Mediator of RNA polymerase II transcription subunit 18 (med18), Xenopus laevis [A0A1L8HEA0]

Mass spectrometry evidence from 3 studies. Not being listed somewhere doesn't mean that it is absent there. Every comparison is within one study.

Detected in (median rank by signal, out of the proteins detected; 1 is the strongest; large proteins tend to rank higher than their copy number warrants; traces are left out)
  oocytes [no. 550 of 5100 (1 study)]

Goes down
  Polk depletion vs mock depletion, on UV-C treated sperm chromatin, in chromatin-bound proteins from sperm chromatin incubated in Xenopus laevis egg extract: 2× (n=4)

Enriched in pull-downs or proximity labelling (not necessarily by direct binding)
  SCAI-N antibody pull-down vs control IgG, in antibody pull-downs from Xenopus laevis egg extract: 3× (n=4)
  SCAI-C antibody pull-down vs control IgG, in antibody pull-downs from Xenopus laevis egg extract: 18× (n=4)